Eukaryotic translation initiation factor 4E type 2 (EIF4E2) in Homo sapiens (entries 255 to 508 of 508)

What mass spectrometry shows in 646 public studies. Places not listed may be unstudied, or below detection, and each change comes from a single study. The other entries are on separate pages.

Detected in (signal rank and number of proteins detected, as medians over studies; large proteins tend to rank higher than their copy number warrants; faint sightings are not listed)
• patient-derived glioblastoma cells	rank 2700 of 4100 (1 study)
• iPSC-derived astrocytes (Homo sapiens with JC polyomavirus)	rank 3600 of 7600 (1 study)
• BeWo b30 cells	rank 2600 of 4000 (1 study)
• LNCaP AI cells	rank 3400 of 6700 (1 study)
• dermal fibroblasts	rank 3200 of 5900 (5 studies, 2900 to 3700)
• MCF10A cells	rank 3600 of 7400 (3 studies, 2600 to 4200)
• SK-BR-3 cells	rank 3100 of 5600 (1 study)
• BJ-5ta cells	rank 3400 of 6400 (1 study)
• PANC-1 cells	rank 3600 of 7200 (4 studies, 2300 to 4500)
• Huh7 cells (Homo sapiens with MERS coronavirus)	rank 3500 of 6900 (1 study)
• pluripotent stem cells	rank 3200 of 5600 (1 study)
• Caco-2 cells	rank 3100 of 5200 (3 studies, 2700 to 4300)
• HD-MB03 cells	rank 2800 of 4300 (2 studies, 2500 to 3100)
• DU145 cells	rank 3300 of 6200 (2 studies, 3300 to 3400)
• U937 cells	rank 3300 of 6100 (4 studies, 2700 to 3900)
• pancreas	rank 3100 of 5500 (2 studies, 3100 to 3200)
• MV4-11 cells	rank 3500 of 6700 (5 studies, 1400 to 4000)
• NCI-H23 cells	rank 3300 of 6100 (2 studies, 2300 to 4300)
• liver spheroids	rank 3300 of 5900 (1 study)
• memory T cells	rank 3200 of 5500 (1 study)
• luminal progenitor cells	rank 3300 of 5800 (1 study)
• LNCaP cells	rank 3400 of 6300 (5 studies, 2000 to 4100)
• astrocytes (Homo sapiens with Human immunodeficiency virus 1 with Severe acute respiratory syndrome coronavirus 2)	rank 3200 of 5600 (1 study)
• embryoid bodies	rank 3700 of 7200 (1 study)
• RH36 cells	rank 2800 of 4300 (1 study)
• pancreatic duct-like organoids	rank 2700 of 3900 (1 study)
• bladder cancer cell lines	rank 3000 of 4900 (1 study)
• astrocytes	rank 3200 of 5600 (1 study)
• macrophages	rank 2700 of 3900 (1 study)
• iPSC-derived myoblasts	rank 3300 of 5700 (1 study)
• tumor pericytes	rank 3200 of 5600 (1 study)
• K029A cells	rank 3500 of 6600 (1 study)
• AML cells	rank 3400 of 6200 (2 studies, 2700 to 4200)
• pericytes	rank 3500 of 6500 (1 study)
• Mono-Mac-6 cells	rank 3400 of 6000 (1 study)
• pancreatic tumor	rank 4000 of 8200 (2 studies, 3200 to 4800)
• HK-2 cells	rank 3000 of 4600 (2 studies, 2800 to 3200)
• KMS-34 cells	rank 3000 of 4700 (1 study)
• LPS141 cells	rank 3600 of 6600 (1 study)
• kidney	rank 2900 of 4400 (2 studies, 1700 to 4100)
• Ishikawa cells	rank 3600 of 6800 (1 study)
• Mast97 cells	rank 4100 of 8700 (1 study)
• U1 cells (Homo sapiens with Human immunodeficiency virus 1)	rank 3500 of 6400 (1 study)
• valve interstitial cells	rank 3800 of 7600 (1 study)
• MM6 cells	rank 3400 of 5900 (1 study)
• dental pulp stem cells	rank 2900 of 4400 (1 study)
• RPE1 cells	rank 3200 of 5100 (2 studies, 3000 to 3300)
• MOLT-4 cells	rank 3300 of 5600 (2 studies, 3300 to 3400)
• pericytes (Homo sapiens with Human immunodeficiency virus 1 with Severe acute respiratory syndrome coronavirus 2)	rank 3600 of 6500 (1 study)
• SH-SY5Y cells	rank 3900 of 7500 (11 studies, middle half 3600 to 4300)
• articular chondrocytes	rank 3800 of 7200 (1 study)
• EOL-1 cells	rank 3400 of 5900 (1 study)
• testis	rank 3400 of 5700 (1 study)
• 143B cells	rank 3000 of 4500 (1 study)
• astrocytes (Homo sapiens with Severe acute respiratory syndrome coronavirus 2)	rank 3400 of 5600 (1 study)
• SK-N-BE(2) cells (Homo sapiens with Human alphaherpesvirus 3)	rank 3400 of 5600 (1 study)
• HEL cells	rank 3400 of 5500 (1 study)
• H1299 cells	rank 3900 of 7500 (2 studies, 3700 to 4200)
• HL-60 cells	rank 3400 of 5700 (3 studies, 2400 to 3900)
• IMR-90 cells	rank 3900 of 7500 (1 study)
• naive T cells	rank 3400 of 5400 (1 study)
• OVCAR-3 cells	rank 4300 of 8700 (2 studies, 4000 to 4600)
• foreskin fibroblasts	rank 3900 of 7200 (1 study)
• mesangial cells	rank 3800 of 6800 (1 study)
• cultured breast cell line	rank 3800 of 6900 (1 study)
• UT-7 cells	rank 3500 of 5900 (1 study)
• pericytes (Homo sapiens with Severe acute respiratory syndrome coronavirus 2)	rank 3700 of 6500 (1 study)
• N/TERT-1 keratinocytes	rank 3800 of 6900 (1 study)
• SD-1 cells	rank 3500 of 5700 (1 study)
• bronchial epithelial cells (Homo sapiens with Severe acute respiratory syndrome-related coronavirus)	rank 3400 of 5400 (1 study)
• iPSC-derived midbrain dopaminergic neurons	rank 3800 of 6800 (2 studies, 3600 to 4100)
• peripheral blood leukemia cells	rank 3500 of 5500 (1 study)
• cancer cell lines	rank 3900 of 6900 (2 studies, 3600 to 4100)
• KG-1 cells	rank 3600 of 6000 (1 study)
• HFFF-TERT fibroblasts (Homo sapiens with human cytomegalovirus)	rank 4000 of 7300 (1 study)
• cervical squamous cell carcinoma cells	rank 3700 of 6300 (1 study)
• oral squamous cell carcinoma	rank 3200 of 4600 (1 study)
• NB1 cells	rank 4300 of 8300 (2 studies, 4100 to 4500)
• SET-2 cells	rank 3600 of 5900 (1 study)
• HEL92.1.7 cells	rank 3600 of 5800 (1 study)
• differentiated neural progenitor cells	rank 3600 of 5900 (1 study)
• exocrine pancreas	rank 3900 of 6700 (1 study)
• KCNR cells	rank 4400 of 8700 (1 study)
• MCF7 and T47D cells	rank 4100 of 7400 (1 study)
• NB4 cells	rank 3700 of 6000 (1 study)
• DKFZ-BT66 cells	rank 3600 of 5700 (1 study)
• JeKo-1 cells	rank 3500 of 5500 (1 study)
• Hep3B2.1-7 cells	rank 3900 of 6600 (1 study)
• telencephalic organoids	rank 3700 of 5900 (1 study)
• peripheral blood mononuclear cells	rank 3700 of 6100 (2 studies, 3300 to 4100)
• PLB-985 cells	rank 3700 of 5900 (1 study)
• SKM-1 cells	rank 3700 of 6000 (1 study)
• OCI-AML5 cells	rank 3700 of 5900 (1 study)
• EBC-1 cells	rank 4000 of 7100 (1 study)
• left ventricle	rank 4000 of 6700 (2 studies, 3700 to 4200)
• Calu-3 cells (Homo sapiens with Severe acute respiratory syndrome coronavirus 2)	rank 4200 of 7400 (4 studies, 2300 to 4500)
• SIG-M5 cells	rank 3700 of 5800 (1 study)
• peripheral blood AML blasts	rank 3600 of 5500 (1 study)
• ovarian tumor	rank 4400 of 8100 (2 studies, 3900 to 5000)
• MOLM-13 cells	rank 3700 of 5800 (3 studies, 2300 to 4000)
• jejunal enterocytes	rank 3800 of 6200 (1 study)
• HFF-1 cells	rank 4200 of 7200 (2 studies, 3300 to 5100)
• monocyte-derived macrophages	rank 3800 of 5800 (4 studies, 3400 to 4100)
• colorectal cancer organoids	rank 3900 of 6300 (2 studies, 3500 to 4300)
• SNU-423 cells	rank 4000 of 6600 (1 study)
• medulloblastoma	rank 4300 of 7700 (2 studies, 3500 to 5200)
• SK-N-BE(2) cells	rank 4000 of 6600 (2 studies, 3200 to 4800)
• iPSC-derived cardiac cells	rank 4100 of 6800 (1 study)
• leukemic stem/progenitor cells	rank 4400 of 7800 (1 study)
• SW1990 cells	rank 4200 of 7000 (1 study)
• breast	rank 4300 of 7300 (1 study)
• bone marrow mesenchymal stromal cells	rank 3800 of 5800 (1 study)
• patient-derived tumoroids	rank 4100 of 6600 (1 study)
• RS4;11 cells	rank 3800 of 5800 (1 study)
• KG-1a cells	rank 3900 of 6000 (1 study)
• A549-hACE2 cells (Homo sapiens with Severe acute respiratory syndrome coronavirus 2)	rank 4100 of 6700 (1 study)
• H460 cells	rank 4100 of 6500 (1 study)
• A549-hACE2 cells	rank 4200 of 6700 (1 study)
• colorectal tumor	rank 4600 of 8000 (2 studies, 3700 to 5400)
• Caco-2 cells (Homo sapiens with Severe acute respiratory syndrome coronavirus 2)	rank 4400 of 7400 (1 study)
• induced neurons	rank 4400 of 7600 (3 studies, 4100 to 4700)
• ovarian clear cell carcinoma cells	rank 4000 of 6100 (1 study)
• MAST109 cells	rank 4800 of 8700 (1 study)
• mobilized peripheral blood CD34+ cells	rank 4700 of 8300 (1 study)
• Calu-3 cells	rank 4400 of 7400 (2 studies, 4400 to 4500)
• colon organoids	rank 4400 of 7500 (1 study)
• CD4+ T cells	rank 4500 of 7700 (2 studies, 3800 to 5200)
• ML-2 cells	rank 3900 of 5800 (1 study)
• cancer-associated fibroblasts	rank 4300 of 6700 (2 studies, 3700 to 4800)
• bone marrow plasma cells	rank 4000 of 5900 (1 study)
• A673 cells	rank 4200 of 6300 (1 study)
• transplanted colon organoids	rank 4300 of 6700 (1 study)
• PL-21 cells	rank 4000 of 5700 (1 study)
• OV231 cells	rank 4500 of 7200 (1 study)
• THP-1 macrophages (Homo sapiens with Vaccinia virus)	rank 4500 of 7200 (1 study)
• thoracic aorta	rank 4400 of 6800 (1 study)
• CD8+ CAR-T cells	rank 4300 of 6400 (1 study)
• liver	rank 4200 of 6000 (3 studies, 1100 to 4500)
• iPSC-derived macrophages	rank 5200 of 9100 (1 study)
• COR-L24 cells	rank 5000 of 8500 (1 study)
• LS1034 cells	rank 4800 of 7900 (1 study)
• H441 cells	rank 4800 of 7700 (2 studies, 4500 to 5100)
• mesenchymal stem cells	rank 4600 of 6900 (2 studies, 4300 to 4800)
• Huh7 cells (Homo sapiens with SARS coronavirus)	rank 4500 of 6500 (1 study)
• SU.86.86 cells	rank 4900 of 7900 (1 study)
• kidney tubulointerstitium	rank 4600 of 6800 (1 study)
• iPSC-derived midbrain progenitor cells	rank 4600 of 6700 (1 study)
• KYSE-270 cells	rank 5200 of 8300 (1 study)
• TT cells	rank 5200 of 8100 (1 study)
• pancreatic islets	rank 4800 of 6900 (1 study)
• medulloblastoma tumor	rank 5300 of 8300 (1 study)
• iPSC-derived retinal pigment epithelium	rank 5000 of 7600 (1 study)
• retinal pigment epithelium	rank 4900 of 7100 (1 study)
• LM2 cells	rank 5100 of 7400 (1 study)
• OCI-Ly1 cells	rank 5300 of 7900 (1 study)

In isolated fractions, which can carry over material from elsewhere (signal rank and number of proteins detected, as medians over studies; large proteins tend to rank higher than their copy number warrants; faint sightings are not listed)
• HEK293F cells, sucrose cushion pellet	rank 430 of 2000 (1 study)
• BLaER1 cells, chromatin	rank 1100 of 4800 (1 study)
• fibroblasts, organelles (Homo sapiens with Murine respirovirus)	rank 1600 of 6700 (1 study)
• fibroblasts, organelles	rank 1800 of 6700 (1 study)

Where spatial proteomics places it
• nucleus (UniProt gives cytoplasm and p-body)	U2OS cells, NCI-H1975 cells, NCI-H727 cells, THP-1 cells
• nucleosol (UniProt gives cytoplasm and p-body)	HCC827 cells, NCI-H322 cells

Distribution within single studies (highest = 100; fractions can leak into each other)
• induced pluripotent stem cells 100, RKO cells 65, HT-29 cells 53
• AsPC-1 cells 100, HPAC cells 89, Panc 10.05 cells 76, MIA PaCa-2 cells 69, down to SW1990 cells 17
• PH5CH-LTm cells 100, PH5CM-LTb1 cells 82, SNU-387 cells 73, PLC/PRF/5 cells 70, down to Hep3B cells 50

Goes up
• PeS-9 (4 µM, 48 h) vs DMSO vehicle, in human 22Rv1 prostate cancer cells: quantified only in PeS-9 48 h (n=3)
• SARS-CoV-2 infection (24 h) vs mock, in human Calu-3 cells: 1.3-fold (n=3)
• development group (neonates and infants) vs children and adults, in brain microvessels isolated from post-mortem human cortex: 1.8-fold (n=10)
• FBL knockdown vs scrambled control, 48 h, in cultured human cells: 1.3-fold (n=3)
• Httex1 72Q vs Httex1 16Q, in urea-soluble insoluble fraction of human HEK293 cells transfected with huntingtin exon 1 constructs: 34-fold (n=3)
• Httex1 72Q-GFP vs GFP alone, in urea-soluble insoluble fraction of human HEK293 cells transfected with huntingtin exon 1 constructs: 37-fold (n=3)
• MG132 vs DMSO in cysteine-free medium, in human HEK293T cells: 1.7-fold (n=4)
• MARCHF6 knockout vs non-targeting control, in human HEK293T cells: 1.4-fold (n=3)
• iPSC 201B7 vs parental dermal fibroblasts, in human induced pluripotent stem cells 201B7 vs human dermal fibroblasts HDF1388 in culture: 1.9-fold (n=3)
• differentiation day 3 (72 h) vs proliferating myoblasts (day -1), in immortalized human KM155C25 skeletal muscle satellite cells: 1.3-fold (n=3)
• differentiation day 4 (96 h) vs proliferating myoblasts (day -1), in immortalized human KM155C25 skeletal muscle satellite cells: 1.4-fold (n=3)
• hepatocellular carcinoma tumor vs adjacent non-tumor tissue, in liver tissue from patients with hepatocellular carcinoma: 1.7-fold (n=124)
• formalin-fixed paraffin-embedded vs fresh frozen preservation, in WHO grade I meningioma tumour tissue from patients: 1.8-fold (n=8)
• STAU1 knockdown vs control, in human RD embryonal rhabdomyosarcoma cells: 1.8-fold (n=3)

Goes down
• embryoid body differentiation vs undifferentiated stem cells, in embryoid bodies differentiated from human HS980 embryonic stem cells vs human HS980 embryonic stem cells: 1.3-fold (n=3)
• CSC-enriched spheroids in serum-free 3D culture vs adherent parental cells in serum-containing medium, in human HCT116 colorectal cancer cells: 3.6-fold (n=3)
• HNF4A DNA-binding domain deletion vs wild type, at day 9, in hepatic progenitor cells (day 9 of differentiation) derived from human embryonic stem cells: 1.5-fold (n=4)
• venetoclax-azacitidine resistant subline vs parental, in human HL-60 acute myeloid leukemia cells: 1.7-fold (n=4)
• ionizing radiation-induced senescence vs proliferating cells, in human hTERT RPE-1 retinal pigment epithelial cells: 1.6-fold (n=4)
• induced hepatocytes vs iPSCs, both control, in induced hepatocytes differentiated from human iPSCs in culture vs human induced pluripotent stem cells: 2.2-fold (n=5)
• day 8 vs day 0 of neuronal differentiation, in H9 human embryonic stem cells differentiating into induced neurons by NGN2 induction: 1.3-fold (n=2)
• day 10 vs day 0 of neuronal differentiation, in H9 human embryonic stem cells differentiating into induced neurons by NGN2 induction: 1.6-fold (n=2)
• day 12 vs day 0 of neuronal differentiation, in H9 human embryonic stem cells differentiating into induced neurons by NGN2 induction: 1.5-fold (n=2)
• day 7 of neuronal induction vs undifferentiated iPSCs, in human iPSC-derived cells carrying doxycycline-inducible NGN2, cultured feeder-free: 2.1-fold (n=3)
• day 14 of neuronal induction vs undifferentiated iPSCs, in human iPSC-derived cells carrying doxycycline-inducible NGN2, cultured feeder-free: 2.3-fold (n=3)
• day 17 of differentiation vs day 0, in human induced pluripotent stem cells differentiated into keratinocytes in culture: 1.6-fold (n=5)
• day 7 of neuronal differentiation vs undifferentiated iPSCs, in human KOLF2.1J iPSCs differentiated into neurons in culture: 1.9-fold (n=5)
• day 10 of neuronal differentiation vs undifferentiated iPSCs, in human KOLF2.1J iPSCs differentiated into neurons in culture: 1.7-fold (n=5)
• day 14 of neuronal differentiation vs undifferentiated iPSCs, in human KOLF2.1J iPSCs differentiated into neurons in culture: 1.7-fold (n=5)
• day 21 of neuronal differentiation vs undifferentiated iPSCs, in human KOLF2.1J iPSCs differentiated into neurons in culture: 1.7-fold (n=5)
• day 28 of neuronal differentiation vs undifferentiated iPSCs, in human KOLF2.1J iPSCs differentiated into neurons in culture: 1.9-fold (n=5)
• day 5 vs day 0 of doxycycline-induced NGN3 differentiation, in human NGN3-inducible iPSC-derived neurons (NGN3m line) differentiated in culture: 1.6-fold (n=3)
• day 7 of differentiation vs day 0 iPSCs, in human Ff-I01 iPSCs differentiated into hepatocyte-like cells in 2D culture: 1.5-fold (n=3)
• day 11 of differentiation vs day 0 iPSCs, in human Ff-I01 iPSCs differentiated into hepatocyte-like cells in 2D culture: 1.3-fold (n=3)
• day 13 of differentiation vs day 0 iPSCs, in human Ff-I01 iPSCs differentiated into hepatocyte-like cells in 2D culture: 2-fold (n=3)
• day 17 of differentiation vs day 0 iPSCs, in human Ff-I01 iPSCs differentiated into hepatocyte-like cells in 2D culture: 4-fold (n=2)
• day 21 of differentiation vs day 0 iPSCs, in human Ff-I01 iPSCs differentiated into hepatocyte-like cells in 2D culture: 2.5-fold (n=3)
• apical-out suspension culture vs Matrigel culture, both in differentiation medium for 6 days, in human jejunal enteroids derived from adult stem cells: 2.7-fold (n=4)
• co-culture with neural progenitor cells vs spheroids alone, in human MCF-7 breast cancer cells FACS-sorted from 3D spheroids: 1.5-fold (n=4)
• 500 nM brequinar (7 days) vs DMSO, in human PaTu-8902 pancreatic cancer cells: 1.5-fold (n=3)
• 5 uM brequinar (7 days) vs DMSO, in human PaTu-8902 pancreatic cancer cells: 1.6-fold (n=3)
• day 3 vs day 0 of neuronal induction, 2D culture, in human ReNcell neural stem cells differentiated into neurons: 1.5-fold (n=2)
• day 8 vs day 0 of neuronal induction, 2D culture, in human ReNcell neural stem cells differentiated into neurons: 1.8-fold (n=2)
• day 18 vs day 0 of neuronal induction, 2D culture, in human ReNcell neural stem cells differentiated into neurons: 1.8-fold (n=2)
• day 8 vs day 0 of neuronal induction, 3D culture, in human ReNcell neural stem cells differentiated into neurons: 1.5-fold (n=2)
• day 18 vs day 0 of neuronal induction, 3D culture, in human ReNcell neural stem cells differentiated into neurons: 1.4-fold (n=2)
• differentiated vs undifferentiated, wild type, in human SH-SY5Y neuroblastoma cells: 1.6-fold (n=3)
• retinoic acid in 3% FBS for 6 days vs undifferentiated, in human SH-SY5Y neuroblastoma cells: 2.4-fold (n=3)
• 2 days after wounding vs 1 day after wounding, in full-thickness skin biopsies from leg wounds of healthy older adults: 1.5-fold (n=14)
• 8 days vs 0 min of differentiation, in human pluripotent stem cells differentiating into cerebral organoids: 1.3-fold (n=4)

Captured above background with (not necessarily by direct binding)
• Nsp1 pull-down vs control pull-down, in affinity purifications from human cells expressing SARS-CoV-2 Nsp1: quantified only in Nsp1 (n=3)
• EIF4A2-BirA-FLAG BioID vs empty BirA-FLAG BioID, in human cells expressing BirA-FLAG fusion proteins, biotin-labelled proteins: 11-fold (n=2)
• EIF4A2-BirA-FLAG BioID vs EGFP-BirA-FLAG BioID, in human cells expressing BirA-FLAG fusion proteins, biotin-labelled proteins: quantified only in EIF4A2 BirA (n=2)
• TurboID-KCNK3 pull-down vs YFP or empty-vector control, in streptavidin pull-downs of biotinylated proteins from human cells expressing TurboID constructs: quantified only in TurboID-KCNK3 (n=4)
• biotin labeling vs no biotin, both after bafilomycin A1 pretreatment, in streptavidin pull-downs from human cells expressing miniTurbo-OPTN-GFP: 16-fold (n=4)
• tcDNA phosphorothioate SSO pull-down vs beads alone, in streptavidin bead pull-downs from lysates of differentiated human KM571 muscle cells: quantified only in tcDNA SSO (n=3)
• tcDNA TSB-C1 pull-down vs beads alone, in streptavidin bead pull-downs from lysates of differentiated human KM571 muscle cells: quantified only in tcDNA TSB-C1 (n=3)
• tcDNA TSB-T3 pull-down vs beads alone, in streptavidin bead pull-downs from lysates of differentiated human KM571 muscle cells: quantified only in tcDNA TSB-T3 (n=3)
• TurboID-PARP7 pull-down vs parental cells without TurboID, in streptavidin pull-downs of biotinylated proteins from human HAP1 cells: quantified only in TurboID-PARP7 (n=3)
• BirA*-FLAG-HDLBP induced (doxycycline) vs uninduced, both with biotin, in streptavidin pull-downs of biotinylated proteins from human HEK293 Flp-In T-REx cells carrying BirA*-FLAG-HDLBP: 13-fold (n=2)
• HA-miniTurboID-DPP9 S730A pull-down vs cells without bait, both with thapsigargin, in streptavidin pull-downs of biotinylated proteins from human HEK293 DPP9 knockout Flp-In T-REx cells: 6.1-fold (n=2)
• StrepII-GIGYF2 pull-down vs mock transfection beads, in StrepII pull-downs from human HEK293T cells: 16-fold (n=3)
• StrepII-GIGYF2 pull-down with RNase A vs mock transfection beads, in StrepII pull-downs from human HEK293T cells: 61-fold (n=3)
• StrepII-GIGYF2 pull-down from spliceostatin A-treated cells vs mock transfection beads, in StrepII pull-downs from human HEK293T cells: 28-fold (n=3)
• TurboID::SQSTM1 pull-down vs TurboID alone, in streptavidin pull-downs of biotinylated proteins from human HEK-293T cells transduced with lentiviral constructs: 4.8-fold (n=4)
• GFP-WDFY2 pull-down vs GFP alone, in GFP-Trap pull-downs from human hTERT-RPE1 cells stably expressing GFP-WDFY2 vs GFP-Trap pull-downs from human hTERT-RPE1 cells stably expressing GFP: 4.2-fold (n=3)
• BirA*-OPTN pull-down vs BirA* alone, in streptavidin pull-downs from human hTERT RPE-1 cells after biotin labelling: 2.3-fold (n=3)
• anti-TBK1 (Abcam) pull-down vs IgG control, in antibody pull-downs from human iPSC-derived induced neurons (iNeurons) at day 17: quantified only in TBK1 Abcam (n=2)
• UltraID-MALT1 wild type vs UltraID-P2A-MALT1 control, in streptavidin pull-downs of biotin-labelled proteins from MALT1-knockout Jurkat cells reconstituted with UltraID constructs: quantified only in UltraID-MALT1 wt (n=3)
• IFNAR2-TurboID vs Lyn11-GFP-TurboID, no IFN-α2, in streptavidin pull-downs of biotinylated proteins from human MRC-5/hTERT lung fibroblasts expressing TurboID fusions: quantified only in IFNAR2 0 min (n=3)
• IFNAR2-TurboID vs Lyn11-GFP-TurboID, both with IFN-α2 for 20 min, in streptavidin pull-downs of biotinylated proteins from human MRC-5/hTERT lung fibroblasts expressing TurboID fusions: quantified only in IFNAR2 20 min (n=3)
• IFNAR2-TurboID vs Lyn11-GFP-TurboID, both with IFN-α2 for 60 min, in streptavidin pull-downs of biotinylated proteins from human MRC-5/hTERT lung fibroblasts expressing TurboID fusions: quantified only in IFNAR2 60 min (n=3)
• IRF9-TurboID vs TurboID-GFP, both with IFN-α2 for 20 min, in streptavidin pull-downs of biotinylated proteins from human MRC-5/hTERT lung fibroblasts expressing TurboID fusions: 7.6-fold (n=3)
• IRF9-TurboID vs TurboID-GFP, both with IFN-α2 for 120 min, in streptavidin pull-downs of biotinylated proteins from human MRC-5/hTERT lung fibroblasts expressing TurboID fusions: 6.6-fold (n=3)
• TurboID-TRIM52 pull-down vs TurboID-EGFP pull-down, both untreated, in streptavidin pull-downs of biotinylated proteins from human RKO cells expressing TurboID-TRIM52 vs streptavidin pull-downs of biotinylated proteins from human RKO cells expressing TurboID-EGFP: 2-fold (n=3)
• 5' cap0 ssRNA vs 5' hydroxyl ssRNA, in nucleic acid affinity pull-downs from lysates of human THP-1 cells: quantified only in ssRNA-CAP0 (n=3)
• 5' cap1 ssRNA vs 5' hydroxyl ssRNA, in nucleic acid affinity pull-downs from lysates of human THP-1 cells: quantified only in ssRNA-CAP1 (n=3)
• MX2-TurboID fusion vs TurboID released from MX2 (T2A control), no interferon, in streptavidin pull-downs of biotinylated proteins from human U87-MG cells expressing doxycycline-induced MX2 constructs with TurboID: 4.6-fold (n=4)
• MX2-TurboID fusion vs TurboID released from MX2 (T2A control), both infected with HSV-1, in streptavidin pull-downs of biotinylated proteins from human U87-MG cells expressing doxycycline-induced MX2 constructs with TurboID: 4.6-fold (n=4)

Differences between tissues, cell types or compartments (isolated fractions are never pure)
• nucleus vs cytosol, resting cells, in Homo sapiens CD4+ T cells: 5.6-fold lower (n=3)
• membrane/organelle fraction vs cytosol, resting cells, in Homo sapiens CD4+ T cells: 1.4-fold lower (n=3)
• nuclear fraction vs cytoplasmic fraction, in Homo sapiens HEK293F cells: 2.6-fold lower (n=4)
• HT-29 cells vs iPSCs, in Homo sapiens: 1.9-fold lower (n=3)
• nucleus vs cytosol, in human neural stem cells: 1.6-fold lower (n=4)
• RKO cells vs iPSCs, in Homo sapiens: 1.5-fold lower (n=3)

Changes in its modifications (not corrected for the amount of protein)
• S13 phosphorylation (O60573): activation for 6 h vs unstimulated, in human Jurkat T cells: 2.1-fold lower (n=3)
• S13 phosphorylation (O60573): 2 µM rosiglitazone vs solvent control, in differentiated human SGBS adipocytes at day 12: quantified only in rosiglitazone (n=4)
• S75 phosphorylation (O60573): rapamycin vs DMSO, both with anti-IgM, in human BL-2 Burkitt lymphoma cells: 3-fold higher (n=2)
• T68 phosphorylation (O60573): 30 min anti-IgM stimulation vs unstimulated, both with DMSO solvent, in human BL-2 Burkitt lymphoma cells: 1.4-fold lower (n=2)
• T68 phosphorylation (O60573): 10% serum (10 min) vs untreated, in human ML-1 cells: 4.1-fold lower (n=4)